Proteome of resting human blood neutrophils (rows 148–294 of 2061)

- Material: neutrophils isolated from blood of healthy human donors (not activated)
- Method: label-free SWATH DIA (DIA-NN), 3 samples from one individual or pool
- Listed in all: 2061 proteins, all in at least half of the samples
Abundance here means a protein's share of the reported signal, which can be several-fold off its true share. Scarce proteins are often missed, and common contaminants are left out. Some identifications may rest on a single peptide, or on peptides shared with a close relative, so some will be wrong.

| rank | gene name | protein id | description | share (%) | seen in |
| --- | --- | --- | --- | --- | --- |
| 148 | SH3BGRL3 | Q9H299 | SH3 domain-binding glutamic acid-rich-like protein 3 | 0.052 | 3/3 |
| 149 | RALA/RALB | P11233 | Ras-related protein Ral-A | 0.051 | 3/3 |
| 150 | VASP | P50552 | Vasodilator-stimulated phosphoprotein | 0.051 | 3/3 |
| 151 | GRN | P28799 | Progranulin | 0.05 | 3/3 |
| 152 | CFL1 | P23528 | Cofilin-1 | 0.05 | 3/3 |
| 153 | RAB5A/RAB5C/RAB5B | P20339 | Ras-related protein Rab-5A | 0.049 | 3/3 |
| 154 | IQGAP1 | P46940 | Ras GTPase-activating-like protein IQGAP1 | 0.049 | 3/3 |
| 155 | LAMP2 | P13473 | Lysosome-associated membrane glycoprotein 2 | 0.049 | 3/3 |
| 156 | GLIPR2 | Q9H4G4 | Golgi-associated plant pathogenesis-related protein 1 | 0.048 | 3/3 |
| 157 | YWHAZ | P63104 | 14-3-3 protein zeta/delta | 0.047 | 3/3 |
| 158 | ZYX | Q15942 | Zyxin | 0.046 | 3/3 |
| 159 | NPC2 | P61916 | NPC intracellular cholesterol transporter 2 | 0.045 | 3/3 |
| 160 | MNDA | P41218 | Myeloid cell nuclear differentiation antigen | 0.044 | 3/3 |
| 161 | HLA-B/HLA-H/HLA-A/… | P01889 | HLA class I histocompatibility antigen, B alpha chain | 0.044 | 3/3 |
| 162 | STMN1 | P16949 | Stathmin | 0.043 | 3/3 |
| 163 | PEBP1 | P30086 | Phosphatidylethanolamine-binding protein 1 | 0.043 | 3/3 |
| 164 | RAC2/RAC3/RAC1 | P15153 | Ras-related C3 botulinum toxin substrate 2 | 0.043 | 3/3 |
| 165 | MDH2 | P40926 | Malate dehydrogenase, mitochondrial | 0.043 | 3/3 |
| 166 | COTL1 | Q14019 | Coactosin-like protein | 0.043 | 3/3 |
| 167 | FLNB/FLNA/FLNC | O75369 | Filamin-B | 0.042 | 3/3 |
| 168 | HSPA8 | P11142 | Heat shock cognate 71 kDa protein | 0.042 | 3/3 |
| 169 | UTRN | P46939 | Utrophin | 0.042 | 3/3 |
| 170 | MGAM | O43451 | Maltase-glucoamylase | 0.042 | 3/3 |
| 171 | FABP5 | Q01469 | Fatty acid-binding protein 5 | 0.041 | 3/3 |
| 172 | CANX | P27824 | Calnexin | 0.04 | 3/3 |
| 173 | NCF2 | P19878 | Neutrophil cytosol factor 2 | 0.04 | 3/3 |
| 174 | IFITM2 | Q01629 | Interferon-induced transmembrane protein 2 | 0.04 | 3/3 |
| 175 | SNRPD3 | P62318 | Small nuclear ribonucleoprotein Sm D3 | 0.039 | 3/3 |
| 176 | STOM | P27105 | Stomatin | 0.039 | 3/3 |
| 177 | PARK7 | Q99497 | Parkinson disease protein 7 | 0.039 | 3/3 |
| 178 | RASA3 | Q14644 | Ras GTPase-activating protein 3 | 0.038 | 3/3 |
| 179 | FLNC | Q14315 | Filamin-C | 0.038 | 3/3 |
| 180 | RAB8B | Q92930 | Ras-related protein Rab-8B | 0.038 | 3/3 |
| 181 | ARL8B | Q9NVJ2 | ADP-ribosylation factor-like protein 8B | 0.038 | 3/3 |
| 182 | GGH | Q92820 | Gamma-glutamyl hydrolase | 0.038 | 3/3 |
| 183 | ANXA4 | P09525 | Annexin A4 | 0.038 | 3/3 |
| 184 | PLBD1 | Q6P4A8 | Phospholipase B-like 1 | 0.037 | 3/3 |
| 185 | PLP2 | Q04941 | Proteolipid protein 2 | 0.037 | 3/3 |
| 186 | GSR | P00390 | Glutathione reductase, mitochondrial | 0.037 | 3/3 |
| 187 | RAB3C | Q96E17 | Ras-related protein Rab-3C | 0.036 | 3/3 |
| 188 | ARPC1B | O15143 | Actin-related protein 2/3 complex subunit 1B | 0.036 | 3/3 |
| 189 | PGLS | O95336 | 6-phosphogluconolactonase | 0.036 | 3/3 |
| 190 | DDT | P30046 | D-dopachrome decarboxylase | 0.036 | 3/3 |
| 191 | CYBB | P04839 | NADPH oxidase 2 | 0.036 | 3/3 |
| 192 | HNRNPA2B1 | P22626 | Heterogeneous nuclear ribonucleoproteins A2/B1 | 0.035 | 3/3 |
| 193 | RNF213 | Q63HN8 | E3 ubiquitin-protein ligase RNF213 | 0.035 | 2/3 |
| 194 | IGHG1 | P01857 | Immunoglobulin heavy constant gamma 1 | 0.034 | 3/3 |
| 195 | TSPO | P30536 | Translocator protein | 0.034 | 3/3 |
| 196 | SERPINA1 | P01009 | Alpha-1-antitrypsin | 0.034 | 3/3 |
| 197 | CD47 | Q08722 | Leukocyte surface antigen CD47 | 0.033 | 3/3 |
| 198 | VCL | P18206 | Vinculin | 0.033 | 3/3 |
| 199 | HNRNPC | P07910 | Heterogeneous nuclear ribonucleoproteins C1/C2 | 0.033 | 3/3 |
| 200 | IDH1/IDH2 | O75874 | Isocitrate dehydrogenase [NADP] cytoplasmic | 0.033 | 3/3 |
| 201 | PADI2 | Q9Y2J8 | Protein-arginine deiminase type-2 | 0.032 | 3/3 |
| 202 | CCDC93 | Q567U6 | Coiled-coil domain-containing protein 93 | 0.032 | 3/3 |
| 203 | CSTB | P04080 | Cystatin-B | 0.032 | 3/3 |
| 204 | APEX1 | P27695 | DNA repair nuclease/redox regulator APEX1 | 0.032 | 3/3 |
| 205 | LMNB1 | P20700 | Lamin-B1 | 0.032 | 3/3 |
| 206 | CAPG | P40121 | Macrophage-capping protein | 0.031 | 3/3 |
| 207 | GDI2 | P50395 | Rab GDP dissociation inhibitor beta | 0.031 | 3/3 |
| 208 | HNRNPA1 | P09651 | Heterogeneous nuclear ribonucleoprotein A1 | 0.031 | 3/3 |
| 209 | ARL8A/ARL8B | Q96BM9 | ADP-ribosylation factor-like protein 8A | 0.031 | 3/3 |
| 210 | NAGK | Q9UJ70 | N-acetyl-D-glucosamine kinase | 0.031 | 3/3 |
| 211 | ANXA11 | P50995 | Annexin A11 | 0.031 | 3/3 |
| 212 | PSMA4 | P25789 | Proteasome subunit alpha type-4 | 0.031 | 3/3 |
| 213 | S100A11 | P31949 | Protein S100-A11 | 0.031 | 3/3 |
| 214 | CDC42 | P60953 | Cell division control protein 42 homolog | 0.03 | 3/3 |
| 215 | YWHAB | P31946 | 14-3-3 protein beta/alpha | 0.03 | 3/3 |
| 216 | VCP | P55072 | Transitional endoplasmic reticulum ATPase | 0.03 | 3/3 |
| 217 | PSMA7 | O14818 | Proteasome subunit alpha type-7 | 0.03 | 3/3 |
| 218 | FCAR | P24071 | Immunoglobulin alpha Fc receptor | 0.03 | 3/3 |
| 219 | ANXA6 | P08133 | Annexin A6 | 0.03 | 3/3 |
| 220 | CTSS | P25774 | Cathepsin S | 0.03 | 3/3 |
| 221 | FKBP1A | P62942 | Peptidyl-prolyl cis-trans isomerase FKBP1A | 0.029 | 3/3 |
| 222 | HSPA5 | P11021 | Endoplasmic reticulum chaperone BiP | 0.029 | 3/3 |
| 223 | HPRT1 | P00492 | Hypoxanthine-guanine phosphoribosyltransferase | 0.029 | 3/3 |
| 224 | H1-4/H1-3/H1-2 | P10412 | Histone H1.4 | 0.029 | 3/3 |
| 225 | RALB | P11234 | Ras-related protein Ral-B | 0.029 | 3/3 |
| 226 | SERPINB10 | P48595 | Serpin B10 | 0.029 | 3/3 |
| 227 | NADK | O95544 | NAD kinase | 0.028 | 3/3 |
| 228 | PGM2 | Q96G03 | Phosphopentomutase | 0.028 | 3/3 |
| 229 | NAPRT | Q6XQN6 | Nicotinate phosphoribosyltransferase | 0.028 | 3/3 |
| 230 | AHCY | P23526 | Adenosylhomocysteinase | 0.028 | 3/3 |
| 231 | HDGF | P51858 | Hepatoma-derived growth factor | 0.027 | 3/3 |
| 232 | RHOA | P61586 | Transforming protein RhoA | 0.027 | 3/3 |
| 233 | ANP32A | P39687 | Acidic leucine-rich nuclear phosphoprotein 32 family member A | 0.027 | 3/3 |
| 234 | RAB10 | P61026 | Ras-related protein Rab-10 | 0.027 | 3/3 |
| 235 | MT-CO2 | P00403 | Cytochrome c oxidase subunit 2 | 0.027 | 3/3 |
| 236 | HNRNPK | P61978 | Heterogeneous nuclear ribonucleoprotein K | 0.027 | 3/3 |
| 237 | LILRB3/LILRA6/LILRB2/… | O75022 | Leukocyte immunoglobulin-like receptor subfamily B member 3 | 0.027 | 3/3 |
| 238 | PSMA6 | P60900 | Proteasome subunit alpha type-6 | 0.026 | 3/3 |
| 239 | LAMTOR3 | Q9UHA4 | Ragulator complex protein LAMTOR3 | 0.026 | 3/3 |
| 240 | RAB1A/RAB1C/RAB1B | P62820 | Ras-related protein Rab-1A | 0.026 | 3/3 |
| 241 | CD44 | P16070 | CD44 antigen | 0.026 | 3/3 |
| 242 | HMGB1 | P09429 | High mobility group protein B1 | 0.026 | 3/3 |
| 243 | SOD2 | P04179 | Superoxide dismutase [Mn], mitochondrial | 0.026 | 3/3 |
| 244 | GCA | P28676 | Grancalcin | 0.026 | 3/3 |
| 245 | AGTRAP | Q6RW13 | Type-1 angiotensin II receptor-associated protein | 0.026 | 3/3 |
| 246 | DDX3X/DDX5/DDX17 | O00571 | ATP-dependent RNA helicase DDX3X | 0.026 | 3/3 |
| 247 | RAB31/RAB22A | Q13636 | Ras-related protein Rab-31 | 0.026 | 3/3 |
| 248 | PSMB2 | P49721 | Proteasome subunit beta type-2 | 0.025 | 3/3 |
| 249 | EZR/MSN/RDX | P15311 | Ezrin | 0.025 | 3/3 |
| 250 | CUTA | O60888 | Protein CutA | 0.025 | 3/3 |
| 251 | PSMB1 | P20618 | Proteasome subunit beta type-1 | 0.025 | 3/3 |
| 252 | MAP2K2/MAP2K1 | P36507 | Dual specificity mitogen-activated protein kinase kinase 2 | 0.024 | 3/3 |
| 253 | QSOX1 | O00391 | Sulfhydryl oxidase 1 | 0.024 | 3/3 |
| 254 | NPM1 | P06748 | Nucleophosmin | 0.024 | 3/3 |
| 255 | PTX3 | P26022 | Pentraxin-related protein PTX3 | 0.024 | 3/3 |
| 256 | PTPRJ | Q12913 | Receptor-type tyrosine-protein phosphatase eta | 0.024 | 3/3 |
| 257 | PAFAH1B1 | P43034 | Platelet-activating factor acetylhydrolase IB subunit beta | 0.024 | 3/3 |
| 258 | UBE2V1 | Q13404 | Ubiquitin-conjugating enzyme E2 variant 1 | 0.024 | 3/3 |
| 259 | PPP2CB/PPP2CA | P62714 | Serine/threonine-protein phosphatase 2A catalytic subunit beta isoform | 0.024 | 3/3 |
| 260 | NCF4 | Q15080 | Neutrophil cytosol factor 4 | 0.024 | 3/3 |
| 261 | CD2AP | Q9Y5K6 | CD2-associated protein | 0.024 | 3/3 |
| 262 | PDIA3 | P30101 | Protein disulfide-isomerase A3 | 0.024 | 3/3 |
| 263 | MAPK3/MAPK1/FLT4 | P27361 | Mitogen-activated protein kinase 3 | 0.024 | 3/3 |
| 264 | ARRB2 | P32121 | Beta-arrestin-2 | 0.023 | 3/3 |
| 265 | DHRS7 | Q9Y394 | Dehydrogenase/reductase SDR family member 7 | 0.023 | 3/3 |
| 266 | RPIA | P49247 | Ribose-5-phosphate isomerase | 0.023 | 3/3 |
| 267 | ALOX5 | P09917 | Polyunsaturated fatty acid 5-lipoxygenase | 0.022 | 3/3 |
| 268 | PDXK | O00764 | Pyridoxal kinase | 0.022 | 3/3 |
| 269 | EEF2K | O00418 | Eukaryotic elongation factor 2 kinase | 0.022 | 3/3 |
| 270 | GNG2 | P59768 | Guanine nucleotide-binding protein G(I)/G(S)/G(O) subunit gamma-2 | 0.022 | 3/3 |
| 271 | TLN1 | Q9Y490 | Talin-1 | 0.022 | 3/3 |
| 272 | SPN | P16150 | Leukosialin | 0.022 | 3/3 |
| 273 | GBE1 | Q04446 | 1,4-alpha-glucan-branching enzyme | 0.022 | 3/3 |
| 274 | IMPDH2 | P12268 | Inosine-5'-monophosphate dehydrogenase 2 | 0.021 | 3/3 |
| 275 | SOD1 | P00441 | Superoxide dismutase [Cu-Zn] | 0.021 | 3/3 |
| 276 | CS | O75390 | Citrate synthase, mitochondrial | 0.021 | 3/3 |
| 277 | APEH | P13798 | Acylamino-acid-releasing enzyme | 0.021 | 3/3 |
| 278 | WIPF1 | O43516 | WAS/WASL-interacting protein family member 1 | 0.021 | 3/3 |
| 279 | EEF2 | P13639 | Elongation factor 2 | 0.021 | 3/3 |
| 280 | PRCP | P42785 | Lysosomal Pro-X carboxypeptidase | 0.021 | 3/3 |
| 281 | AIF1 | P55008 | Allograft inflammatory factor 1 | 0.021 | 3/3 |
| 282 | CAPZB | P47756 | F-actin-capping protein subunit beta | 0.021 | 3/3 |
| 283 | B2M | P61769 | Beta-2-microglobulin | 0.02 | 3/3 |
| 284 | PSMA5 | P28066 | Proteasome subunit alpha type-5 | 0.02 | 3/3 |
| 285 | UGP2 | Q16851 | UTP--glucose-1-phosphate uridylyltransferase | 0.02 | 3/3 |
| 286 | GNB1/GNB2/GNB4 | P62873 | Guanine nucleotide-binding protein G(I)/G(S)/G(T) subunit beta-1 | 0.02 | 3/3 |
| 287 | TF | P02787 | Serotransferrin | 0.02 | 3/3 |
| 288 | RAB3D/RAB3A/RAB13/… | O95716 | Ras-related protein Rab-3D | 0.02 | 3/3 |
| 289 | EIF5A | P63241 | Eukaryotic translation initiation factor 5A-1 | 0.02 | 3/3 |
| 290 | OLR1 | P78380 | Oxidized low-density lipoprotein receptor 1 | 0.02 | 3/3 |
| 291 | ASAH1 | Q13510 | Acid ceramidase | 0.02 | 3/3 |
| 292 | LGALS3 | P17931 | Galectin-3 | 0.02 | 3/3 |
| 293 | PSMB9 | P28065 | Proteasome subunit beta type-9 | 0.019 | 3/3 |
| 294 | GLO1 | Q04760 | Lactoylglutathione lyase | 0.019 | 3/3 |